## XP_017292492.1 (peptidyl-prolyl cis-trans isomerase B), Kryptolebias marmoratus

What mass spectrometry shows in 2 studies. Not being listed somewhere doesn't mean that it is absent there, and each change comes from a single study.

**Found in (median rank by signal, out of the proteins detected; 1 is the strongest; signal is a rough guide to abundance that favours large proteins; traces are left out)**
liver — rank 30 of 800 (1 study)
gonad — rank 120 of 370 (1 study)
brain — rank 220 of 810 (1 study)
forebrain — rank 400 of 1200 (1 study)